**eutB (Ethanolamine ammonia-lyase large subunit) in Pseudomonas aeruginosa [Q9HX03]**

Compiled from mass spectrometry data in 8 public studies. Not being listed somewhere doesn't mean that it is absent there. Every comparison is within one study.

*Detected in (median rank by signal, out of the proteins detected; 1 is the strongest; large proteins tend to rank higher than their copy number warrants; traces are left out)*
  cultured cells	rank 1600 of 3800 (7 studies, 750 to 2200)

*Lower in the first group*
  oxaborole-resistant mutant 10 vs wild type — Pseudomonas aeruginosa cultured in LB medium to early stationary phase — 1.6× (n=4)
  oxaborole-resistant mutant 11 vs wild type — Pseudomonas aeruginosa cultured in LB medium to early stationary phase — 1.7× (n=4)
  nutrient-replete growth vs 48 h nitrogen starvation — Pseudomonas aeruginosa UCBPP-PA14 cells in MOPS minimal medium — 1.7× (n=4)

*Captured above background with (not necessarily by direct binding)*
  heme probe IW02 vs DMSO — probe-labelled, biotin-enriched proteins from Pseudomonas aeruginosa PAO1 cells — 2.6× (n=4)